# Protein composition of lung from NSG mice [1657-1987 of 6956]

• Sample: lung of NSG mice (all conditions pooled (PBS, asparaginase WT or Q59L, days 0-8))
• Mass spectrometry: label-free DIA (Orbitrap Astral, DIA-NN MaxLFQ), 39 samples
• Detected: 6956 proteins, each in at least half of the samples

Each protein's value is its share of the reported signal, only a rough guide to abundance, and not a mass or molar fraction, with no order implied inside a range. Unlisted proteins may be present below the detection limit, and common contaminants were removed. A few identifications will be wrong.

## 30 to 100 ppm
• Aak1 – AP2-associated protein kinase 1
• Abhd11 – sn-1-specific diacylglycerol lipase ABHD11
• Abi1 – Abl interactor 1
• Acad10 – Acyl-CoA dehydrogenase family member 10
• Acbd3 – Golgi resident protein GCP60
• Acox1 – Peroxisomal acyl-coenzyme A oxidase 1
• Acp6 – Lysophosphatidic acid phosphatase type 6
• Actl6a – Actin-like protein 6A
• Actn2 – Alpha-actinin-2
• Actr10 – Actin-related protein 10
• Ada – Adenosine deaminase
• Adgre5 – Adhesion G protein-coupled receptor E5
• Adi1 – Acireductone dioxygenase
• Ado – 2-aminoethanethiol dioxygenase
• Adrm1 – Proteasomal ubiquitin receptor ADRM1
• Agfg1 – Arf-GAP domain and FG repeat-containing protein 1
• Agk – Acylglycerol kinase, mitochondrial
• Akr7a2 – Aflatoxin B1 aldehyde reductase member 2
• Aldh1l1 – Cytosolic 10-formyltetrahydrofolate dehydrogenase
• Alox12 – Polyunsaturated fatty acid lipoxygenase ALOX12
• Ano10 – Anoctamin-10
• Ano6 – Anoctamin-6
• Aoc3 – Amine oxidase [copper-containing] 3
• Apoo – MICOS complex subunit Mic26
• App – Amyloid-beta precursor protein
• Arhgef12 – Rho guanine nucleotide exchange factor 12
• Arpp19 – cAMP-regulated phosphoprotein 19
• Asap1 – Arf-GAP with SH3 domain, ANK repeat and PH domain-containing protein 1
• Atp6v1c1 – V-type proton ATPase subunit C 1
• Atp6v1d – V-type proton ATPase subunit D
• Bag5 – BAG family molecular chaperone regulator 5
• Basp1 – Brain acid soluble protein 1
• Bcat2 – Branched-chain-amino-acid aminotransferase, mitochondrial
• Bckdha – 2-oxoisovalerate dehydrogenase subunit alpha, mitochondrial
• Btf3 – Transcription factor BTF3
• Bub3 – Mitotic checkpoint protein BUB3
• C7 – Complement component C7
• Cab39l – Calcium-binding protein 39-like
• Cacna2d1 – Voltage-dependent calcium channel subunit alpha-2/delta-1
• Cacybp – Calcyclin-binding protein
• Caprin1 – Caprin-1
• Carmil1 – F-actin-uncapping protein LRRC16A
• Casp3 – Caspase-3
• Casq2 – Calsequestrin-2
• Cavin3 – Caveolae-associated protein 3
• Cc2d1b – Coiled-coil and C2 domain-containing protein 1B
• Ccar1 – Cell division cycle and apoptosis regulator protein 1
• Ccar2 – Cell cycle and apoptosis regulator protein 2
• Ccdc124 – Coiled-coil domain-containing protein 124
• Cd151 – CD151 antigen
• Cd34 – Hematopoietic progenitor cell antigen CD34
• Cd74 – H-2 class II histocompatibility antigen gamma chain
• Cd82 – CD82 antigen
• Cd9 – CD9 antigen
• Cdc42bpb – Serine/threonine-protein kinase MRCK beta
• Cdc42ep4 – Cdc42 effector protein 4
• Cers2 – Ceramide synthase 2
• Chmp2b – Charged multivesicular body protein 2b
• Ckap5 – Cytoskeleton-associated protein 5
• Clic3 – Chloride intracellular channel protein 3
• Clpp – ATP-dependent Clp protease proteolytic subunit, mitochondrial
• Cobll1 – Cordon-bleu protein-like 1
• Colgalt1 – Procollagen galactosyltransferase 1
• Copg2 – Coatomer subunit gamma-2
• Cops5 – COP9 signalosome complex subunit 5
• Cox6c – Cytochrome c oxidase subunit 6C
• Cr1l – Complement component receptor 1-like protein
• Csnk2b – Casein kinase II subunit beta
• Cspg4 – Chondroitin sulfate proteoglycan 4
• Ctbp1 – C-terminal-binding protein 1
• Ctbp2 – C-terminal-binding protein 2
• Cul2 – Cullin-2
• Cul5 – Cullin-5
• Cybb – NADPH oxidase 2
• Cygb – Cytoglobin
• Cyp20a1 – Cytochrome P450 20A1
• Cyp2b9 – Cytochrome P450 2B9
• Cyth3 – Cytohesin-3
• Dctn3 – Dynactin subunit 3
• Ddx1 – ATP-dependent RNA helicase DDX1
• Ddx21 – Nucleolar RNA helicase 2
• Ddx46 – Probable ATP-dependent RNA helicase DDX46
• Ddx49 – Probable ATP-dependent RNA helicase DDX49
• Dennd3 – DENN domain-containing protein 3
• Dhdh – Trans-1,2-dihydrobenzene-1,2-diol dehydrogenase
• Dhrs11 – Dehydrogenase/reductase SDR family member 11
• Dnaja3 – DnaJ homolog subfamily A member 3, mitochondrial
• Dnm1l – Dynamin-1-like protein
• Dock1 – Dedicator of cytokinesis protein 1
• Drg1 – Developmentally-regulated GTP-binding protein 1
• Edf1 – Endothelial differentiation-related factor 1
• Efr3a – Protein EFR3 homolog A
• Egfr – Epidermal growth factor receptor
• Eif3g – Eukaryotic translation initiation factor 3 subunit G
• Eif3m – Eukaryotic translation initiation factor 3 subunit M
• Eif5a – Eukaryotic translation initiation factor 5A-1
• Eloc – Elongin-C
• Emc1 – ER membrane protein complex subunit 1
• Emc4 – ER membrane protein complex subunit 4
• Emd – Emerin
• Enoph1 – Enolase-phosphatase E1
• Enpp4 – Bis(5'-adenosyl)-triphosphatase enpp4
• Epn2 – Epsin-2
• Ero1a – ERO1-like protein alpha
• Erp29 – Endoplasmic reticulum resident protein 29
• Etf1 – Eukaryotic peptide chain release factor subunit 1
• Ethe1 – Persulfide dioxygenase ETHE1, mitochondrial
• Exoc4 – Exocyst complex component 4
• F10 – Coagulation factor X
• Faf2 – FAS-associated factor 2
• Farsa – Phenylalanine--tRNA ligase alpha subunit
• Fat1 – FAT atypical cadherin 1
• Fdps – Farnesyl pyrophosphate synthase
• Fkbp3 – Peptidyl-prolyl cis-trans isomerase FKBP3
• Fmr1 – Fragile X messenger ribonucleoprotein 1
• Frmd8 – FERM domain-containing protein 8
• Fscn1 – Fascin
• Fubp3 – Far upstream element (FUSE) binding protein 3
• G3bp1 – Ras GTPase-activating protein-binding protein 1
• Gak – Cyclin-G-associated kinase
• Galk2 – N-acetylgalactosamine kinase
• Gapvd1 – GTPase-activating protein and VPS9 domain-containing protein 1
• Gars1 – Glycine--tRNA ligase
• Gart – Trifunctional purine biosynthetic protein adenosine-3
• Gcdh – Glutaryl-CoA dehydrogenase, mitochondrial
• Gcn1 – Stalled ribosome sensor GCN1
• Gfod2 – Glucose-fructose oxidoreductase domain-containing protein 2
• Gfus – GDP-L-fucose synthase
• Gga1 – ADP-ribosylation factor-binding protein GGA1
• Glul – Glutamine synthetase
• Glyr1 – Cytokine-like nuclear factor N-PAC
• Gmds – GDP-mannose 4,6 dehydratase
• Gmfb – Glia maturation factor beta
• Gng10 – Guanine nucleotide-binding protein G(I)/G(S)/G(O) subunit gamma-10
• Gng12 – Guanine nucleotide-binding protein G(I)/G(S)/G(O) subunit gamma-12
• Gnpda1 – Glucosamine-6-phosphate deaminase 1
• Gnpda2 – Glucosamine-6-phosphate deaminase 2
• Gns – N-acetylglucosamine-6-sulfatase
• Gpt – Alanine aminotransferase 1
• Gss – Glutathione synthetase
• Gulp1 – PTB domain-containing engulfment adapter protein 1
• H2-Q4 – Histocompatibility 2, Q region locus 4
• Hcfc1 – Host cell factor 1
• Hdac6 – Protein deacetylase HDAC6
• Hdgfl2 – Hepatoma-derived growth factor-related protein 2
• Hivep2 – Transcription factor HIVEP2
• Hkdc1 – Hexokinase HKDC1
• Hmgcl – Hydroxymethylglutaryl-CoA lyase, mitochondrial
• Hmgcs2 – Hydroxymethylglutaryl-CoA synthase, mitochondrial
• Hnrnpdl – Heterogeneous nuclear ribonucleoprotein D-like
• Homer3 – Homer protein homolog 3
• Hp – Haptoglobin
• Hpgd – 15-hydroxyprostaglandin dehydrogenase [NAD(+)]
• Hsd17b8 – (3R)-3-hydroxyacyl-CoA dehydrogenase
• Hsph1 – Heat shock protein 105 kDa
• Ide – Insulin-degrading enzyme
• Iigp1 – Interferon-inducible GTPase 1
• Inpp5a – Inositol polyphosphate-5-phosphatase A
• Itga6 – Integrin alpha-6
• Itpr1 – Inositol 1,4,5-trisphosphate-gated calcium channel ITPR1
• Jcad – Junctional cadherin 5-associated protein
• Kdm1a – Lysine-specific histone demethylase 1A
• Kel – Kell blood group glycoprotein homolog
• Kgd4 – Alpha-ketoglutarate dehydrogenase component 4
• Lancl1 – Glutathione S-transferase LANCL1
• Lcn2 – Neutrophil gelatinase-associated lipocalin
• Llgl2 – LLGL scribble cell polarity complex component 2
• Lrpprc – Leucine-rich PPR motif-containing protein, mitochondrial
• Lrrc47 – Leucine-rich repeat-containing protein 47
• Map2k1 – Dual specificity mitogen-activated protein kinase kinase 1
• Matr3 – Matrin-3
• Mccc1 – Methylcrotonoyl-CoA carboxylase subunit alpha, mitochondrial
• Mccc2 – Methylcrotonoyl-CoA carboxylase beta chain, mitochondrial
• Mcu – Calcium uniporter protein, mitochondrial
• Mgl2 – Macrophage galactose N-acetyl-galactosamine specific lectin 2
• Mgll – Monoglyceride lipase
• Mgst3 – Glutathione S-transferase 3, mitochondrial
• Mia2 – Melanoma inhibitory activity protein 2
• Mta2 – Metastasis-associated protein MTA2
• Mybbp1a – Myb-binding protein 1A
• Mycbp – c-Myc-binding protein
• Naa15 – N-alpha-acetyltransferase 15, NatA auxiliary subunit
• Ncln – BOS complex subunit NCLN
• Ndufa7 – NADH dehydrogenase [ubiquinone] 1 alpha subcomplex subunit 7
• Ndufab1 – Acyl carrier protein, mitochondrial
• Ndufb9 – NADH dehydrogenase [ubiquinone] 1 beta subcomplex subunit 9
• Necap2 – Adaptin ear-binding coat-associated protein 2
• Nes – Nestin
• Nkapd1 – NKAP domain containing 1
• Nmi – N-myc-interactor
• Nmral1 – NmrA-like family domain-containing protein 1
• Nomo1 – BOS complex subunit NOMO1
• Nop56 – Nucleolar protein 56
• Nop58 – Nucleolar protein 58
• Npnt – Nephronectin
• Nudt2 – Bis(5'-nucleosyl)-tetraphosphatase [asymmetrical]
• Nudt3 – Diphosphoinositol polyphosphate phosphohydrolase 1
• Nup155 – Nuclear pore complex protein Nup155
• Nup98 – Nuclear pore complex protein Nup98-Nup96
• Pabpn1 – Polyadenylate-binding protein 2
• Pals1 – Protein PALS1
• Papss2 – Bifunctional 3'-phosphoadenosine 5'-phosphosulfate synthase 2
• Parp3 – Protein mono-ADP-ribosyltransferase PARP3
• Parvb – Beta-parvin
• Pbxip1 – Pre-B-cell leukemia transcription factor-interacting protein 1
• Pck2 – Phosphoenolpyruvate carboxykinase [GTP], mitochondrial
• Pdap1 – 28 kDa heat- and acid-stable phosphoprotein
• Pdcd5 – Programmed cell death protein 5
• Pde12 – 2',5'-phosphodiesterase 12
• Phldb2 – Pleckstrin homology-like domain family B member 2
• Pik3c3 – Phosphatidylinositol 3-kinase catalytic subunit type 3
• Pik3cb – Phosphatidylinositol 4,5-bisphosphate 3-kinase catalytic subunit beta isoform
• Pin1 – Peptidyl-prolyl cis-trans isomerase NIMA-interacting 1
• Pitpnb – Phosphatidylinositol transfer protein beta isoform
• Plcd1 – 1-phosphatidylinositol 4,5-bisphosphate phosphodiesterase delta-1
• Plekho2 – Pleckstrin homology domain-containing family O member 2
• Plod3 – Multifunctional procollagen lysine hydroxylase and glycosyltransferase LH3
• Pnkp – Bifunctional polynucleotide phosphatase/kinase
• Pofut1 – GDP-fucose protein O-fucosyltransferase 1
• Ppfibp1 – Liprin-beta-1
• Ppil1 – Peptidyl-prolyl cis-trans isomerase-like 1
• Ppm1a – Protein phosphatase 1A
• Ppp1r12c – Protein phosphatase 1 regulatory subunit 12C
• Ppp2r5d – Serine/threonine-protein phosphatase 2A 56 kDa regulatory subunit
• Ppp6r3 – Serine/threonine-protein phosphatase 6 regulatory subunit 3
• Prmt1 – Protein arginine N-methyltransferase 1
• Prpsap1 – Phosphoribosyl pyrophosphate synthase-associated protein 1
• Psap – Prosaposin
• Psmb9 – Proteasome subunit beta type-9
• Psmd8 – 26S proteasome non-ATPase regulatory subunit 8
• Ptpn1 – Tyrosine-protein phosphatase non-receptor type 1
• Puf60 – Poly(U)-binding-splicing factor PUF60
• Pygl – Glycogen phosphorylase, liver form
• Rab27b – Ras-related protein Rab-27B
• Rab32 – Ras-related protein Rab-32
• Ralb – Ras-related protein Ral-B
• Ranbp2 – E3 SUMO-protein ligase RanBP2
• Rangap1 – Ran GTPase-activating protein 1
• Rap2c – Ras-related protein Rap-2c
• Rbm8a – RNA-binding protein 8A
• Rcn1 – Reticulocalbin-1
• Rin3 – Ras and Rab interactor 3
• Rpe – Ribulose-phosphate 3-epimerase
• Rpia – Ribose-5-phosphate isomerase
• Rps27 – Small ribosomal subunit protein eS27
• Rraga – Ras-related GTP-binding protein A
• Rragc – Ras-related GTP-binding protein C
• RTRAF – RNA transcription, translation and transport factor protein
• Rufy1 – RUN and FYVE domain-containing protein 1
• S100a16 – Protein S100-A16
• Samm50 – Sorting and assembly machinery component 50 homolog
• Sap30bp – SAP30-binding protein
• Scamp3 – Secretory carrier-associated membrane protein 3
• Scfd1 – Sec1 family domain-containing protein 1
• Scg5 – Neuroendocrine protein 7B2
• Scly – Selenocysteine lyase
• Scpep1 – Retinoid-inducible serine carboxypeptidase
• Sec23a – Protein transport protein Sec23A
• Sec24c – SEC24 homolog C, COPII coat complex component
• Sec63 – Translocation protein SEC63 homolog
• Sephs1 – Selenide, water dikinase 1
• Serpina3n – Serine protease inhibitor A3N
• Serpind1 – Heparin cofactor 2
• Sf3b6 – Splicing factor 3B subunit 6
• Sfxn1 – Sideroflexin-1
• Sgcd – Delta-sarcoglycan
• Sgpl1 – Sphingosine-1-phosphate lyase 1
• Sgta – Small glutamine-rich tetratricopeptide repeat-containing protein alpha
• Sh3glb2 – Endophilin-B2
• Shmt2 – Serine hydroxymethyltransferase, mitochondrial
• Sirt2 – NAD-dependent protein deacetylase sirtuin-2
• Slc16a1 – Monocarboxylate transporter 1
• Slc25a10 – Mitochondrial dicarboxylate carrier
• Slc25a24 – Mitochondrial adenyl nucleotide antiporter SLC25A24
• Slc44a2 – Choline transporter-like protein 2
• Snf8 – Vacuolar-sorting protein SNF8
• Snx12 – Sorting nexin-12
• Snx27 – Sorting nexin-27
• Snx4 – Sorting nexin-4
• Son – Protein SON
• Sord – Sorbitol dehydrogenase
• Sp100 – Nuclear autoantigen Sp-100
• Spcs2 – Signal peptidase complex subunit 2
• Sptlc2 – Serine palmitoyltransferase 2
• Srp68 – Signal recognition particle subunit SRP68
• Srrt – Serrate RNA effector molecule homolog
• Srsf10 – Serine/arginine-rich splicing factor 10
• Srsf2 – Serine/arginine-rich splicing factor 2
• Stim1 – Stromal interaction molecule 1
• Stk10 – Serine/threonine-protein kinase 10
• Stxbp6 – Syntaxin-binding protein 6
• Sumo1 – Small ubiquitin-related modifier 1
• Sun2 – SUN domain-containing protein 2
• Synj2bp – Synaptojanin-2-binding protein
• Tap1 – Antigen peptide transporter 1
• Tapbp – Tapasin
• Thop1 – Thimet oligopeptidase
• Timm13 – Mitochondrial import inner membrane translocase subunit Tim13
• Tmcc2 – Transmembrane and coiled-coil domains protein 2
• Tmed5 – Transmembrane emp24 domain-containing protein 5
• Tmem65 – Transmembrane protein 65
• Tmx2 – Thioredoxin-related transmembrane protein 2
• Tmx3 – Protein disulfide-isomerase TMX3
• Tnnt2 – Troponin T, cardiac muscle
• Tom1l2 – TOM1-like protein 2
• Tomm22 – Mitochondrial import receptor subunit TOM22 homolog
• Tppp – Tubulin polymerization-promoting protein
• Trap1 – Heat shock protein 75 kDa, mitochondrial
• Triobp – TRIO and F-actin-binding protein
• Trip6 – Thyroid receptor-interacting protein 6
• Tsg101 – Tumor susceptibility gene 101 protein
• Tspan15 – Tetraspanin-15
• Tuba8 – Tubulin alpha-8 chain
• Tubb6 – Tubulin beta-6 chain
• Twf2 – Twinfilin-2
• Txnrd1 – Thioredoxin reductase 1, cytoplasmic
• Uaca – Uveal autoantigen with coiled-coil domains and ankyrin repeats
• Uba2 – SUMO-activating enzyme subunit 2
• Uba5 – Ubiquitin-like modifier-activating enzyme 5
• Ube3a – Ubiquitin-protein ligase E3A
• Ubl3 – Ubiquitin-like protein 3
• Ubr4 – E3 ubiquitin-protein ligase UBR4
• Uchl3 – Ubiquitin carboxyl-terminal hydrolase isozyme L3
• Ufl1 – E3 UFM1-protein ligase 1
• Umps – Uridine 5'-monophosphate synthase
• Unc45a – Protein unc-45 homolog A
• Vac14 – Protein VAC14 homolog
• Vasp – Vasodilator-stimulated phosphoprotein
• Vps36 – Vacuolar protein-sorting-associated protein 36
• Wdr7 – WD repeat-containing protein 7
• Yap1 – Transcriptional coactivator YAP1